Mus musculus Tuftelin-interacting protein 11 (Tfip11)

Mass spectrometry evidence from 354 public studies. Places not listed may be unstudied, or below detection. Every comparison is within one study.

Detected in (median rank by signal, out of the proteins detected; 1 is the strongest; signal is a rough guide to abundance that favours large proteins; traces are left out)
Th17 cells | #560 of 6000 (1 study)
cortical GFP-negative cells | #560 of 4700 (1 study)
activated CD4+ T cells | #580 of 4600 (2 studies, 500 to 650)
MH22a cells | #900 of 6300 (1 study)
spermatocytes | #1200 of 7000 (1 study)
embryo head | #1300 of 7400 (1 study)
T cells | #1200 of 6100 (3 studies, 1200 to 2700)
lymph node T cells | #1300 of 7000 (1 study)
ML-1 cells | #1300 of 7000 (1 study)
Th2 cells | #1400 of 7200 (2 studies, 1100 to 1700)
blood progenitor cells | #1500 of 8300 (1 study)
activated B cells | #1500 of 7800 (2 studies, 1200 to 1700)
spleen B cells | #1300 of 5900 (2 studies, 1200 to 1400)
Hepa 1-6 cells | #1600 of 7800 (1 study)
MIN6 cells | #1600 of 8300 (1 study)
spermatogonia | #1400 of 5900 (2 studies, 1200 to 1600)
NSC-34 cells | #1400 of 6300 (1 study)
naive CD4+ T cells | #1200 of 4200 (2 studies, 840 to 1500)
B cells | #1400 of 6000 (3 studies, 1400 to 1800)
somites | #1600 of 7500 (1 study)
E0771 cells | #1400 of 6000 (1 study)
posterior presomitic mesoderm | #1600 of 7400 (1 study)
anterior presomitic mesoderm | #1700 of 7500 (1 study)
N9 microglia | #1600 of 6300 (1 study)
B16-F10 cells | #1800 of 7400 (1 study)
bone marrow inflammatory monocytes | #1700 of 6700 (1 study)
neocortex | #1600 of 5100 (1 study)
CGR8 cells | #1800 of 6000 (1 study)
MutuDC cells | #1800 of 6400 (1 study)
podocytes | #2000 of 7400 (1 study)
AML cells | #1700 of 5600 (1 study)
muscle stem cells | #1800 of 5800 (2 studies, 640 to 3000)
glomeruli | #2400 of 9700 (1 study)
fibroblasts | #1900 of 6400 (2 studies, 1600 to 2300)
cytotoxic T cells | #2000 of 6600 (5 studies, 1800 to 2500)
B16 cells | #1800 of 5600 (1 study)
forebrain excitatory neurons | #1700 of 4700 (1 study)
immortalized macrophages | #1700 of 4900 (1 study)
bone marrow pro/pre-B cells | #1600 of 4200 (1 study)
retinal progenitor cells | #1700 of 4700 (1 study)
colon epithelium (Mus musculus with Citrobacter rodentium) | #2000 of 6300 (1 study)
activated splenocytes | #1800 of 5000 (1 study)
LM3 cells | #1900 of 5800 (1 study)
dentate gyrus granule cell layer | #1600 of 3700 (1 study)
LLC cells | #1900 of 5500 (1 study)
naive CD8+ T cells | #1800 of 4700 (2 studies, 1700 to 1900)
KP-1 cells | #1600 of 3600 (1 study)
head | #2100 of 5800 (1 study)
CD8+ T cells | #2200 of 6700 (12 studies, middle half 1400 to 2400)
KPK cells | #1700 of 3700 (1 study)
hepatoma cells | #2600 of 8600 (1 study)
IMG microglial cells | #2500 of 7700 (2 studies, 2100 to 2800)
immortalized bone marrow-derived macrophages | #2000 of 5100 (3 studies, 1700 to 2400)
CD4+ T cells | #2400 of 7100 (7 studies, 1200 to 2800)
round spermatids | #2200 of 6100 (2 studies, 1500 to 2900)
bone marrow neutrophils | #1800 of 4200 (1 study)
lung adenocarcinoma cells | #2100 of 5500 (1 study)
liver sinusoidal endothelial cells | #2300 of 6500 (1 study)
C2C12 cells | #2500 of 7200 (1 study)
hepatocytes | #2400 of 6600 (3 studies, 1900 to 3500)
cortical neurons (Mus musculus with West Nile virus) | #2000 of 4800 (1 study)
inhibitory forebrain neurons | #1800 of 3800 (1 study)
BMA3.1A7 cells | #2200 of 5500 (1 study)
gastruloids | #2100 of 5000 (1 study)
colon epithelial cells | #2200 of 5800 (4 studies, 1900 to 2800)
thymus | #2600 of 7900 (2 studies, 2300 to 2900)
pluripotent stem cells | #2500 of 7000 (1 study)
neural stem cells | #2400 of 6200 (2 studies, 2300 to 2500)
jejunum | #2600 of 7600 (2 studies, 1200 to 4100)
retina | #2400 of 5900 (6 studies, 1200 to 4100)
embryonic stem cells | #2200 of 5100 (22 studies, middle half 1700 to 2800)
preosteoclasts | #2300 of 5600 (1 study)
NIH-3T3 cells | #2300 of 5700 (5 studies, 1300 to 2700)
blood basophils | #1900 of 3700 (1 study)
primary neurons | #3000 of 9200 (1 study)
cortical astrocytes | #2600 of 6500 (1 study)
small intestine | #2500 of 6000 (2 studies, 2100 to 2800)
lineage-negative bone marrow cells | #2000 of 4000 (1 study)
embryonic fibroblasts | #2600 of 6500 (16 studies, middle half 2300 to 3000)
spinal cord neural stem cells | #2400 of 5400 (1 study)
Neuro-2a cells | #2700 of 6900 (3 studies, 2300 to 2700)
MEF cells | #2300 of 5100 (1 study)
preMegE bone marrow progenitors | #2100 of 4200 (1 study)
cortical neurons | #2500 of 5800 (6 studies, 2000 to 3500)
kidney medullary cells | #2100 of 4200 (1 study)
pre-B cells | #1800 of 3100 (1 study)
neural retina | #2600 of 6200 (2 studies, 2600 to 2700)
microglia | #2600 of 6300 (7 studies, 2300 to 3700)
bone marrow-derived macrophages | #2600 of 6300 (6 studies, 1400 to 3500)
Hoxb8-FL cells | #1700 of 2600 (1 study)
Ba/F3 cells | #2400 of 5300 (2 studies, 2200 to 2700)
spleen | #3000 of 7800 (8 studies, middle half 2600 to 3800)
γδT17 cells | #2600 of 6100 (1 study)
natural killer cells | #2300 of 4600 (2 studies, 2100 to 2400)
Hoxb8-derived macrophages | #2400 of 5100 (2 studies, 1900 to 2900)
lung tumor | #2400 of 5000 (2 studies, 1800 to 3000)
small cell lung cancer cells | #2600 of 5700 (1 study)
Hoxb8 progenitor cells | #2400 of 4800 (1 study)
BV-2 cells | #2700 of 6200 (3 studies, 2400 to 3700)
AML12 cells | #2600 of 5800 (2 studies, 2100 to 3100)
testis | #3100 of 7800 (4 studies, 2600 to 3600)
leukemia stem cells | #2700 of 6100 (2 studies, 2200 to 3200)
gonadal white adipocytes | #3000 of 7600 (1 study)
marginal zone B cells | #2400 of 4900 (1 study)
splenic marginal zone B cells | #2400 of 4900 (1 study)
J774A.1 cells | #2700 of 5900 (1 study)
preCFU-E bone marrow progenitors | #2300 of 4400 (1 study)
CLU177 cells | #2300 of 4100 (1 study)
brown adipose tissue | #2800 of 6100 (3 studies, 1400 to 4100)
lung fibroblasts | #3000 of 7100 (1 study)
bone marrow | #3100 of 7600 (2 studies, 3000 to 3200)
Hoxb8-derived neutrophils | #2200 of 3900 (1 study)
heart left ventricle | #2600 of 5100 (1 study)
embryo | #2700 of 5400 (2 studies, 2100 to 3300)
mast cells | #2900 of 6600 (1 study)
RAW264.7 cells | #2600 of 5100 (4 studies, 1600 to 3200)
spinal cord macrophages | #3300 of 8400 (1 study)
primary myoblasts | #2600 of 5000 (2 studies, 2400 to 2800)
hippocampal CA pyramidal cell layer | #2300 of 3800 (1 study)
cancer-associated fibroblasts | #2700 of 5500 (1 study)
mini-oocytes | #2900 of 6000 (1 study)
T-cell blasts | #2400 of 4100 (1 study)
iKras PDAC cells | #2700 of 5100 (1 study)
lung neutrophils | #2400 of 4200 (1 study)
spinal cord stem cell cultures | #2700 of 4900 (1 study)
forebrain | #3300 of 7600 (1 study)
GT1-7 cells | #2500 of 4200 (1 study)
spleen T cells | #2200 of 3300 (1 study)
blood myeloid cells | #3000 of 6000 (1 study)
bone marrow monocytes | #2500 of 4100 (1 study)
fetal liver HSPCs | #2400 of 3800 (1 study)
ovary | #3200 of 6900 (2 studies, 2700 to 3800)
hematopoietic progenitor cells | #3200 of 6600 (1 study)
blastocyst | #2600 of 4400 (3 studies, 2100 to 3900)
small intestine epithelium | #2800 of 4900 (1 study)
cerebral cortex | #3000 of 5700 (2 studies, 1800 to 4200)
pancreatic islets | #3400 of 7200 (4 studies, 2600 to 3800)
forepaw | #2300 of 3500 (1 study)
Y1 cells | #2300 of 3400 (1 study)
liver | #3200 of 6400 (31 studies, middle half 2600 to 3800)
brain | #3500 of 7300 (8 studies, middle half 3300 to 3700)
cultured microglia | #3400 of 7000 (1 study)
kidney tubules | #3400 of 6600 (1 study)
paw skin | #3500 of 6900 (2 studies, 2400 to 4500)
intestinal epithelial cells | #3600 of 7300 (1 study)
lung | #3400 of 6800 (10 studies, middle half 3100 to 4000)
liver endothelial cells | #2700 of 4100 (1 study)
kidney | #3400 of 6600 (13 studies, middle half 2400 to 3600)
alveolar macrophages | #2700 of 4000 (1 study)
mIMCD-3 cells | #3000 of 5100 (2 studies, 2900 to 3200)
cerebellum | #3500 of 6700 (4 studies, 2400 to 4200)
ileum | #3300 of 6100 (1 study)
intestinal organoids | #3100 of 5300 (2 studies, 2700 to 3600)
dorsal root ganglion | #4100 of 8800 (2 studies, 3000 to 5100)
adipose tissue | #3500 of 6500 (1 study)
striatum | #4000 of 8300 (2 studies, 3000 to 5000)
peritoneal macrophages | #3600 of 6800 (1 study)
pancreatic cancer organoids | #3100 of 5100 (1 study)
pancreatic cancer cells | #3700 of 7100 (1 study)
pericytes | #3100 of 5000 (1 study)
hypothalamus | #3700 of 7100 (2 studies, 2700 to 4700)
macrophages | #3300 of 5500 (2 studies, 2800 to 3800)
Pfa1 cells | #2800 of 4100 (1 study)
visceral adipose tissue | #4200 of 8700 (1 study)
astrocytes | #3500 of 6200 (1 study)
intestine | #3900 of 7600 (3 studies, 1900 to 4700)
forearm bone | #3600 of 6400 (1 study)
distal colon | #3500 of 6000 (1 study)
tenocytes | #3600 of 6200 (1 study)
femur | #3600 of 6200 (1 study)
proximal colon | #3600 of 5900 (1 study)
splenic red pulp macrophages | #3700 of 6400 (1 study)
subcutaneous adipose tissue | #4300 of 8700 (1 study)
stomach | #4100 of 7700 (3 studies, 3600 to 4700)
colon | #4400 of 8800 (3 studies, 3800 to 4600)
neuroblastoma tumor | #4200 of 8200 (2 studies, 4200 to 4300)
pancreatic epithelial cells | #3400 of 5400 (1 study)
cardiac outflow tract | #3700 of 6200 (1 study)
skin fibroblasts | #3500 of 5400 (1 study)
heart | #3900 of 6800 (2 studies, 3400 to 4400)
large intestine | #4100 of 7300 (1 study)
pelvis | #3700 of 6100 (1 study)
bEnd.3 cells | #3700 of 5600 (1 study)
pancreas | #4300 of 7400 (2 studies)
subcutaneous white adipose tissue | #4200 of 7100 (2 studies, 3300 to 5200)
hippocampus | #4400 of 7500 (4 studies, 4000 to 5100)
brain endothelial cells | #3800 of 5500 (3 studies, 2000 to 4500)
glomerulus | #4100 of 6300 (3 studies, 4000 to 4500)
gonadal adipose tissue | #4200 of 6400 (1 study)
hippocampal neurons | #4600 of 7300 (2 studies, 4400 to 4700)
kidney glomerulus | #5000 of 8800 (1 study)
thoracic aorta | #4800 of 7900 (1 study)
thalamus | #5400 of 8800 (1 study)

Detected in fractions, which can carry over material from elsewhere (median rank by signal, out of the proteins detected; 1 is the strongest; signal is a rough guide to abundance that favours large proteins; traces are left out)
liver, pericentric heterochromatin | #170 of 2100 (1 study)
forebrain excitatory neurons, nucleus | #280 of 2100 (1 study)
brain, pericentric heterochromatin | #390 of 2800 (1 study)
liver, nucleus | #390 of 2800 (1 study)
pluripotent stem cells, chromatin | #580 of 5600 (1 study)
early differentiated embryonic stem cells, chromatin | #560 of 4200 (1 study)
embryonic stem cells, chromatin | #560 of 3500 (5 studies, 310 to 880)
primary hepatocytes, culture medium | #520 of 2900 (1 study)
C2C12 cells, nucleus | #770 of 5800 (1 study)
B16-F10 cells, protein aggregates | #400 of 1400 (1 study)
brain, nucleus | #600 of 3100 (1 study)
epiblast stem cells, chromatin | #720 of 4000 (1 study)
embryonic stem cells, nuclear extract | #730 of 3800 (1 study)
embryonic stem cells, nucleus | #960 of 4900 (2 studies, 430 to 1500)

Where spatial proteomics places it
nucleus | liver

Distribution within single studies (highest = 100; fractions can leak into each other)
liver pericentric heterochromatin 100, brain pericentric heterochromatin 33, liver nucleus 32, brain nucleus 17
microglia 100, cultured microglia 36, BV-2 cells 36
paw skin 100, dorsal root ganglion 29, dorsal spinal cord 19, sciatic nerve 17
fractions of neural stem cells: nucleus 100, whole 31, cytosol 28

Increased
blastocyst vs full-grown oocyte, in blastocysts from C57BL/6J female x PWK/PhJ male mice, cultured in vitro from 8-cell embryos vs full-grown oocytes of C57BL/6J female mice: quantified only in Blastocyst (n=2)
CYLD-deficient vs wild-type, day 4 of reprogramming, in mouse embryonic fibroblasts and early iPSC colonies during reprogramming with Yamanaka factors: 1.5-fold (n=3)
osmotic stress (sucrose 450 mosm/L, 24 h) vs control medium, both mock transfected, in mouse embryonic fibroblast (MEF) cells: 1.6-fold (n=5)
osmotic stress (sucrose 450 mosm/L, 24 h) vs control medium, both Bpgm knockdown, in mouse embryonic fibroblast (MEF) cells: 1.5-fold (n=5)
4F mini-oocytes (day 21) vs in vivo fully grown oocytes, in oocyte-like cells (mini-oocytes) induced in culture from mouse embryonic stem cells vs fully grown oocytes collected from ovaries of mice: 1.7-fold (n=3)
24 h activation with anti-CD3/CD28 vs resting, young mice, in naive CD4+ T cells purified from spleens of mice: 4.8-fold (n=3)
24 h 2D culture of primary hepatocytes vs whole liver, in primary hepatocytes isolated from liver of adult male C57BL/6NTac mice and 2D-cultured vs liver of adult male C57BL/6NTac mice: 2.2-fold (n=8)
Stat3 S727 mutant vs wild type, in in vitro differentiated Th17 T cells from mouse: 2.6-fold (n=4)

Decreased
differentiated enterocyte-like state (Wnt inhibition with IWP-2) vs crypt-like state (Wnt stimulation with CHIR99021), in mini-gut organoids grown from mouse Lgr5+ intestinal stem cells in Matrigel: 1.7-fold (n=3)
differentiated (Wnt inhibition, IWP-2) vs crypt-like (Wnt stimulation, CHIR99021), in mini-gut organoids grown in Matrigel from mouse Lgr5+ intestinal stem cells: 1.7-fold (n=3)
IgE and IL-4 vs untreated, in cultured primary mouse mast cells: 2.1-fold (n=4)
beta-cell Vps41 knockout vs floxed control, in pancreatic islets of female mice: 1.5-fold (n=3)

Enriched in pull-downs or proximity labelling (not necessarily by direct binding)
MECP2 BioID pull-down vs luciferase BioID control, in BioID streptavidin pull-downs from cultured mouse cortical neurons: 4.4-fold (n=3)
mTurbo-RBM7 (10 min biotin) vs untagged cells (10 min biotin), in streptavidin pull-downs from mouse embryonic stem cells: quantified only in RBM7 10 min (n=3)
TRF2 ChIP vs IgG ChIP, in ChIP pull-downs of crosslinked chromatin from mouse liver: 10-fold (n=4)
MCM2-TurboID pull-down vs control, in streptavidin pull-downs of biotinylated proteins from S-phase synchronized mouse NIH3T3 cells: quantified only in MCM2 (n=2)
POLE3-TurboID pull-down vs control, in streptavidin pull-downs of biotinylated proteins from S-phase synchronized mouse NIH3T3 cells: quantified only in POLE3 (n=2)
poly(A:U) vs poly(U), in nucleic acid affinity pull-downs from lysates of mouse RAW 264.7 macrophages: 12-fold (n=4)

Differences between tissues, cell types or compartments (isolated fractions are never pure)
GFP-positive interneurons vs GFP-negative cells, both sham, in Mus musculus: 1.5-fold higher (n=6)
dentate gyrus granule cells vs CA pyramidal cells, in Mus musculus: 2-fold higher (n=2)
nuclear extract vs cytosolic fraction, in fractions of E14 mouse embryonic stem cells: quantified only in Nuclear extract (n=2)
kidney vs liver, ZT4, in Mus musculus nuclear extract: 1.8-fold lower (n=3)
kidney vs liver, ZT7, in Mus musculus nuclear extract: 1.6-fold lower (n=3)
lung vs liver, ZT7, in Mus musculus nuclear extract: 2.9-fold lower (n=3)
nucleus vs whole cell input, in mouse neural stem cells: 3.2-fold higher (n=4)
nucleus vs cytosol, in mouse neural stem cells: 3.5-fold higher (n=4)
outer nuclear layer vs photoreceptor segments, in control mice, in Mus musculus: 26-fold higher (n=6)

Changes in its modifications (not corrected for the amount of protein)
S211 phosphorylation (Q9ERA6): Fgfr2 lacking exon 18 fused to Bicc1 vs full-length Fgfr2 fused to Bicc1, in mouse NMuMG mammary epithelial cells stably expressing the indicated construct: 1.5-fold lower (n=3)
S96 phosphorylation (Q9ERA6): EPO vs untreated, wild-type JAK2, in mouse Ba/F3 pro-B cells expressing JAK2: 2.2-fold lower (n=4)
S96 and/or S99 phosphorylation (Q9ERA6): Ybx1 shRNA knockdown vs non-targeting shRNA, in mouse Ba/F3 pro-B cells expressing JAK2 V617F: 2.8-fold higher (n=4)
S99 phosphorylation (Q9ERA6): EPO vs untreated, wild-type JAK2, in mouse Ba/F3 pro-B cells expressing JAK2: 2.2-fold lower (n=4)
S99 phosphorylation (Q9ERA6): quizartinib (24 h) vs untreated, in mouse Ba/F3 cells expressing FLT3-ITD with the insertion in the juxtamembrane domain: 1.9-fold higher (n=4)